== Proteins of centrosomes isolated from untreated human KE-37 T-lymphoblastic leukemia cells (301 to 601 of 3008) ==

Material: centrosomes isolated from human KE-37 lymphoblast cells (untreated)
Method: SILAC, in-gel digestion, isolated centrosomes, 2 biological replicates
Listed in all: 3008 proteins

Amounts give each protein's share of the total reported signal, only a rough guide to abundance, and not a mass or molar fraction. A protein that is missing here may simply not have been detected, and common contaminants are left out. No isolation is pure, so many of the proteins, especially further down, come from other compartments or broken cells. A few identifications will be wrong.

CHCHD3  0.047%, usual location: mitochondrion and cytoplasm
DNM2  0.046%, usual location: cytoplasm and cytoskeleton
CAPZB  0.046%, usual location: cytoplasm and cytoskeleton
MAP2K1  0.046%, usual location: cytoplasm and cytoskeleton
RPS26/RPS26P11  0.046%, usual location: cytoplasm and cytosol
CCAR2  0.046%, usual location: nucleus and cytoplasm
SEPTIN6  0.046%, usual location: cytoplasm and cytoskeleton
POC1A  0.046%, usual location: cytoplasm and cytoskeleton
RPL9  0.046%, usual location: cytoplasm
DYNC1LI1  0.045%, usual location: cytoplasm and chromosome
SLAIN2  0.045%, usual location: cytoplasm and cytoskeleton
RPL24  0.045%, usual location: cytoplasm
PSMD1  0.045%
RPS19  0.044%, usual location: cytoplasm and nucleus
HNRNPH3  0.044%, usual location: nucleus
GSTP1  0.044%, usual location: cytoplasm and mitochondrion
DDX5  0.044%, usual location: nucleus and nucleolus
FOCAD  0.044%, usual location: cell junction and focal adhesion
DYNLL1  0.043%, usual location: cytoplasm and cytoskeleton
ACTR3  0.043%, usual location: cytoplasm and cytoskeleton
ACTR2  0.043%, usual location: cytoplasm and cytoskeleton
GRAP2  0.043%, usual location: nucleus and cytoplasm
PSMD14  0.043%
RPS10  0.042%, usual location: cytoplasm and nucleus
STK26  0.042%, usual location: cytoplasm and Golgi
MRPS2  0.042%, usual location: mitochondrion
RAB8B  0.041%, usual location: cell membrane and cytoplasmic vesicle
HSP90B1  0.041%, usual location: endoplasmic reticulum and sarcoplasmic reticulum lumen
YWHAG  0.041%, usual location: cytoplasm and cytosol
CETN2  0.041%, usual location: cytoplasm and cytoskeleton
RPS14  0.04%, usual location: cytoplasm and nucleus
TPI1  0.04%, usual location: cytoplasm
RAB8A  0.04%, usual location: cell membrane and Golgi
RPL22  0.039%, usual location: cytoplasm
RPL27A  0.039%, usual location: cytoplasm
CEP162  0.039%, usual location: cytoplasm and cytoskeleton
TPM3  0.039%, usual location: cytoplasm and cytoskeleton
CACYBP  0.039%, usual location: nucleus and cytoplasm
DYNC1I2  0.039%, usual location: cytoplasm and cytoskeleton
RPL21  0.039%, usual location: cytoplasm and cytosol
RPS17  0.038%, usual location: cytoplasm and nucleus
HSPA5  0.038%, usual location: endoplasmic reticulum and melanosome
GARS1  0.038%, usual location: cytoplasm and cell projection
CEP295  0.037%, usual location: cytoplasm and cytoskeleton
ATP5IF1  0.037%, usual location: mitochondrion
SRSF1  0.037%, usual location: cytoplasm and nucleus
XRCC6  0.037%, usual location: nucleus and chromosome
PGAM1/PGAM2/PGAM4  0.037%
RPS12  0.037%, usual location: cytoplasm and nucleus
LCP2  0.037%, usual location: cytoplasm
PSMD8  0.037%
ATP5PO  0.036%, usual location: mitochondrion
RPLP2  0.036%
PDCD6IP  0.036%, usual location: cytoplasm and cytosol
PA2G4  0.036%, usual location: cytoplasm and nucleus
DNAJC13  0.036%, usual location: early endosome and early endosome membrane
ATP5F1C  0.036%, usual location: mitochondrion
ATAD3A/ATAD3B  0.036%, usual location: mitochondrion
PRDX6  0.036%, usual location: cytoplasm and lysosome
KIF2A  0.036%, usual location: cytoplasm and cytoskeleton
ADH5  0.035%, usual location: cytoplasm
HNRNPA3  0.035%, usual location: nucleus
CALM3/CALM2/CALM1  0.035%, usual location: cytoplasm and cytoskeleton
CPSF6  0.034%, usual location: nucleus and nucleoplasm
LMNB2  0.034%, usual location: nucleus
PSMC5  0.034%, usual location: cytoplasm and nucleus
SERBP1  0.034%, usual location: cytoplasm and nucleus
S100A4  0.034%, usual location: secreted and nucleus
NAP1L1  0.033%, usual location: nucleus and melanosome
EIF4A3  0.033%, usual location: nucleus and cytoplasm
CSNK2A2  0.033%, usual location: nucleus and cytoplasm
IARS1  0.033%, usual location: cytoplasm and cytosol
CAD  0.033%, usual location: cytoplasm and nucleus
RPS24  0.033%, usual location: cytoplasm and nucleus
PDIA3  0.033%, usual location: endoplasmic reticulum and melanosome
RPN1  0.033%, usual location: endoplasmic reticulum and melanosome
ELMO1  0.033%, usual location: cytoplasm and cell membrane
HAUS3  0.033%, usual location: cytoplasm and cytoskeleton
EEF1G  0.033%
CEP95  0.033%, usual location: cytoplasm and cytoskeleton
C2CD3  0.033%, usual location: cytoplasm and cytoskeleton
DCTN3  0.032%, usual location: cytoplasm and cytoskeleton
EPRS1  0.032%, usual location: cytoplasm and cytosol
CEP57L1  0.032%, usual location: cytoplasm and cytoskeleton
SCRN1  0.032%, usual location: cytoplasm
HNRNPF  0.032%, usual location: nucleus and nucleoplasm
HAUS6  0.032%, usual location: cytoplasm and cytoskeleton
TRMT112  0.031%, usual location: nucleus and nucleoplasm
STAT5B  0.031%, usual location: cytoplasm and nucleus
DNAJC7  0.031%, usual location: cytoplasm and nucleus
PAICS  0.031%
CAND1  0.031%, usual location: cytoplasm and nucleus
SUB1  0.031%, usual location: nucleus
CSNK2B  0.031%, usual location: nucleus
SSBP1  0.031%, usual location: mitochondrion
DNAJA2  0.031%, usual location: membrane
FKBP5  0.031%, usual location: cytoplasm and nucleus
FBL  0.031%, usual location: nucleus and nucleolus
NUDT4B/NUDT4  0.031%, usual location: cytoplasm
TUBGCP4  0.031%, usual location: cytoplasm and cytoskeleton
EHD1  0.03%, usual location: recycling endosome membrane and early endosome membrane
RAB7A  0.03%, usual location: cytoplasmic vesicle and phagosome membrane
PRKACB  0.03%, usual location: cytoplasm and cell membrane
LRPPRC  0.03%, usual location: mitochondrion and nucleus
SHMT2  0.03%, usual location: mitochondrion and cytoplasm
PAFAH1B1  0.03%, usual location: cytoplasm and cytoskeleton
PSMD12  0.03%
SNRPD3  0.03%, usual location: cytoplasm and cytosol
MCM7  0.03%, usual location: nucleus and chromosome
EVL  0.03%, usual location: cytoplasm and cytoskeleton
MAPRE2  0.029%, usual location: cytoplasm and cytoskeleton
SMC4  0.029%, usual location: nucleus and cytoplasm
IQGAP2  0.029%
NDE1  0.029%, usual location: cytoplasm and cytoskeleton
ARHGDIA  0.029%, usual location: cytoplasm
CEP170  0.028%, usual location: cytoplasm and cytoskeleton
ARHGAP4  0.028%, usual location: cytoplasm
MCM3  0.028%, usual location: nucleus and chromosome
SF3B3  0.028%, usual location: nucleus
VARS1  0.028%
HAUS7  0.028%, usual location: cytoplasm and cytoskeleton
HAUS5  0.028%, usual location: cytoplasm and cytoskeleton
DCXR  0.028%, usual location: membrane
CCSAP  0.028%, usual location: cytoplasm and cytoskeleton
STK4  0.028%, usual location: cytoplasm and nucleus
ALDH18A1  0.027%, usual location: mitochondrion
SEPTIN2  0.027%, usual location: cytoplasm and cytoskeleton
RPL37A  0.027%, usual location: cytoplasm
SLAIN1  0.027%, usual location: cytoplasm and cytoskeleton
YWHAB  0.027%, usual location: cytoplasm and melanosome
ARHGEF1  0.027%, usual location: cytoplasm and membrane
CCDC77  0.027%
PUF60  0.026%, usual location: nucleus
TARS1  0.026%, usual location: cytoplasm
TPT1  0.026%, usual location: cytoplasm
ACOT7  0.026%, usual location: cytoplasm and cytosol
COTL1  0.026%, usual location: cytoplasm and cytoskeleton
CEP20  0.026%, usual location: cytoplasm and cytoskeleton
RPS5  0.026%, usual location: cytoplasm and nucleus
SEC22B  0.026%, usual location: endoplasmic reticulum and Golgi
ARPC3  0.026%, usual location: cytoplasm and cytoskeleton
RPN2  0.026%, usual location: endoplasmic reticulum
PLK1  0.026%, usual location: nucleus and chromosome
DHX15  0.026%, usual location: nucleus and nucleolus
DNAJB1  0.025%, usual location: cytoplasm and nucleus
PSMC4  0.025%, usual location: cytoplasm and nucleus
RAB10  0.025%, usual location: cytoplasmic vesicle membrane and Golgi
HADH  0.025%, usual location: mitochondrion
IFI16  0.025%, usual location: nucleus and cytoplasm
HNRNPL  0.025%, usual location: nucleus and nucleoplasm
SKIC8  0.025%, usual location: nucleus and cytoplasm
RPS27  0.025%, usual location: cytoplasm and nucleus
G3BP1  0.025%, usual location: cytoplasm and cytosol
RAP1GAP2  0.025%, usual location: cytoplasm and perinuclear region
LARS1  0.025%, usual location: cytoplasm
NAP1L4  0.025%, usual location: nucleus and cytoplasm
RARS1  0.024%, usual location: cytoplasm and cytosol
DECR1  0.024%, usual location: mitochondrion
SNRPB/SNRPN  0.024%, usual location: cytoplasm and cytosol
G6PD  0.024%, usual location: cytoplasm and cytosol
KRT19  0.024%
MAPRE1  0.024%, usual location: cytoplasm and cytoskeleton
TARDBP  0.024%, usual location: nucleus and cytoplasm
GNAS  0.024%, usual location: cell membrane
TUBGCP6  0.024%, usual location: cytoplasm and cytoskeleton
HNRNPD  0.023%, usual location: nucleus and cytoplasm
MZT2B  0.023%, usual location: cytoplasm and cytoskeleton
HNRNPR  0.023%, usual location: nucleus and microsome
EIF3F  0.023%, usual location: cytoplasm
DEF6  0.023%, usual location: cytoplasm and cell membrane
RBM14  0.023%, usual location: nucleus and nucleolus
PRPF19  0.023%, usual location: nucleus and nucleoplasm
RTRAF  0.022%, usual location: nucleus and cytoplasm
AKR1A1  0.022%, usual location: cytoplasm and cytosol
RAB5C  0.022%, usual location: cell membrane and early endosome membrane
COX4I1  0.022%, usual location: mitochondrion
GALK1  0.022%
SORD  0.022%, usual location: mitochondrion and cell projection
AARS1  0.022%, usual location: cytoplasm and nucleus
GNG7  0.022%, usual location: cell membrane
PGAM5  0.022%, usual location: mitochondrion
PPA1  0.022%, usual location: cytoplasm
HLA-A/HLA-H  0.022%, usual location: cell membrane and endoplasmic reticulum
YWHAQ  0.022%, usual location: cytoplasm
RBBP4  0.022%, usual location: nucleus and chromosome
EIF3L  0.022%, usual location: cytoplasm
NBEAL2  0.022%, usual location: endoplasmic reticulum
EFTUD2  0.022%, usual location: nucleus
CLINT1  0.021%, usual location: cytoplasm and perinuclear region
CLASP1  0.021%, usual location: cytoplasm and cytoskeleton
ARPC1B  0.021%, usual location: cytoplasm and cytoskeleton
RASAL3  0.021%, usual location: cytoplasm and cell cortex
SNRPD2  0.021%, usual location: cytoplasm and cytosol
CEP44  0.021%, usual location: cytoplasm and cytoskeleton
CCDC102A  0.021%
KARS1  0.021%, usual location: cytoplasm and cytosol
RBMX/RBMXL1  0.021%, usual location: nucleus
DDB1  0.021%, usual location: cytoplasm and nucleus
PSMC1  0.021%, usual location: cytoplasm and nucleus
PABPC4  0.021%, usual location: cytoplasm
RGN  0.021%, usual location: cytoplasm
DYNLL2  0.021%, usual location: cytoplasm and cytoskeleton
YWHAH  0.021%
EIF4B  0.021%
CSPP1  0.021%, usual location: cytoplasm and cytoskeleton
SLC25A11  0.02%, usual location: mitochondrion
PSMC2  0.02%, usual location: cytoplasm
SMC3  0.02%, usual location: nucleus and chromosome
CCDC171  0.02%
CSDE1  0.02%, usual location: cytoplasm and stress granule
HUWE1  0.02%, usual location: cytoplasm and nucleus
OAS2  0.02%, usual location: cytoplasm and perinuclear region
IDH3A  0.02%, usual location: mitochondrion
PYGB  0.02%
UPF1  0.02%, usual location: cytoplasm and p-body
MARS1  0.02%, usual location: cytoplasm and cytosol
EIF3E  0.02%, usual location: cytoplasm and nucleus
WRAP73  0.02%, usual location: cytoplasm and cytoskeleton
SDCCAG8  0.02%, usual location: cytoplasm and cytoskeleton
CCDC61  0.02%, usual location: cytoplasm and cytoskeleton
CANX  0.02%, usual location: endoplasmic reticulum and mitochondrion
PSMC3  0.019%, usual location: cytoplasm and nucleus
UNC13D  0.019%, usual location: cytoplasm and membrane
PPP2R1B  0.019%
GNA15  0.019%
RPS15  0.019%, usual location: cytoplasm
H1-5  0.019%, usual location: nucleus and chromosome
RPS6KA3  0.019%, usual location: nucleus and cytoplasm
ABCE1  0.019%, usual location: cytoplasm and mitochondrion
CYFIP2  0.019%, usual location: cytoplasm and nucleus
SFXN1  0.019%, usual location: mitochondrion
CEP76  0.019%, usual location: cytoplasm and cytoskeleton
RAB35  0.019%, usual location: cell membrane and membrane
KCTD20  0.019%, usual location: cytoplasm
GNA13  0.019%, usual location: cell membrane and melanosome
DDOST  0.018%, usual location: endoplasmic reticulum
EZR  0.018%, usual location: apical cell membrane and cell projection
PCMT1  0.018%, usual location: cytoplasm and cytosol
RAB6A  0.018%, usual location: Golgi and cytoplasmic vesicle
SNRNP27  0.018%, usual location: nucleus
CCDC15  0.018%, usual location: cytoplasm and cytoskeleton
MCM6  0.018%, usual location: nucleus and chromosome
CHMP4B  0.018%, usual location: cytoplasm and cytosol
MAP7D3  0.018%, usual location: cytoplasm and cytoskeleton
ARPC5  0.018%, usual location: cytoplasm and cytoskeleton
EIF2S1  0.018%, usual location: cytoplasm and stress granule
PRKAR1A  0.018%, usual location: cell membrane
RPL36  0.018%, usual location: cytoplasm and cytosol
GNAQ  0.018%, usual location: cell membrane and Golgi
ASS1  0.018%, usual location: cytoplasm and cytosol
PDCD10  0.018%, usual location: cytoplasm and Golgi
CSNK1A1  0.018%, usual location: cytoplasm and cytoskeleton
EEF1D  0.018%, usual location: nucleus
PRPS1/PRPS1L1  0.017%
EMD  0.017%, usual location: nucleus
SMC1A  0.017%, usual location: nucleus and chromosome
ERGIC1  0.017%, usual location: endoplasmic reticulum and Golgi
TRIM56  0.017%, usual location: cytoplasm
ANP32E  0.017%, usual location: cytoplasm and nucleus
FBXW11  0.017%, usual location: cytoplasm and nucleus
VAV1  0.017%
RPL38  0.017%, usual location: cytoplasm
YBX1  0.017%, usual location: cytoplasm and nucleus
U2AF2  0.017%, usual location: nucleus
SNRNP200  0.017%, usual location: nucleus
PSMC6  0.017%, usual location: cytoplasm and nucleus
MYO18A  0.017%, usual location: Golgi and cytoplasm
KLHL6  0.017%
ATP5PB  0.017%, usual location: mitochondrion
HMGB1/HMGB1P1  0.017%, usual location: nucleus and chromosome
CORO7  0.017%, usual location: Golgi and cytoplasmic vesicle
RAB14  0.017%, usual location: recycling endosome and early endosome membrane
SLAMF1  0.017%, usual location: cell membrane and secreted
OLA1  0.017%, usual location: cytoplasm and nucleus
DCAF7  0.017%, usual location: cytoplasm and nucleus
COPA  0.017%, usual location: cytoplasm and Golgi
DCAF13  0.017%, usual location: nucleus and nucleolus
CALR  0.017%, usual location: endoplasmic reticulum and cytoplasm
NFKB1  0.017%, usual location: cytoplasm and nucleus
PI4KA  0.017%, usual location: cytoplasm and cell membrane
EIF3A  0.016%, usual location: cytoplasm
GSTO1  0.016%, usual location: cytoplasm and cytosol
CRABP1  0.016%, usual location: cytoplasm
NIPSNAP1  0.016%, usual location: mitochondrion
SNRPA  0.016%, usual location: nucleus
PMVK  0.016%, usual location: cytoplasm and cytosol
FXR1  0.016%, usual location: cytoplasm and cytoplasmic ribonucleoprotein granule
TUBGCP5  0.016%, usual location: cytoplasm and cytoskeleton
XRCC5  0.016%, usual location: nucleus and nucleolus
ACADVL  0.016%, usual location: mitochondrion
NDUFB5  0.016%, usual location: mitochondrion
CEP112  0.016%, usual location: cytoplasm and cytoskeleton
VPS35  0.016%, usual location: cytoplasm and membrane
ST13P4/ST13/ST13P5  0.016%, usual location: cytoplasm
AKIP1  0.016%, usual location: nucleus
SNRPD1  0.016%, usual location: cytoplasm and cytosol
CS  0.016%, usual location: mitochondrion
RALA  0.016%, usual location: cell membrane and cleavage furrow
PSMD4  0.016%
USO1  0.016%, usual location: cytoplasm and cytosol
PRPF8  0.016%, usual location: nucleus